**GDT1 family protein (Y54F10AL.1a) in Caenorhabditis elegans**

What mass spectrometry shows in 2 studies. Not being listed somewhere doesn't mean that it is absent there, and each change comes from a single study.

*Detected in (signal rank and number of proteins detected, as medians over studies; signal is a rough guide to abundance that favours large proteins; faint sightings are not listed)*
- whole body	rank 2800 of 5800 (2 studies, 1300 to 4200)
- L4 larva	rank 3100 of 6000 (1 study)

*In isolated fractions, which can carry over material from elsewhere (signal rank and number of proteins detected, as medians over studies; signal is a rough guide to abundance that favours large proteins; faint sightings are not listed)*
- L4 larva, mitochondria	rank 1600 of 5900 (1 study)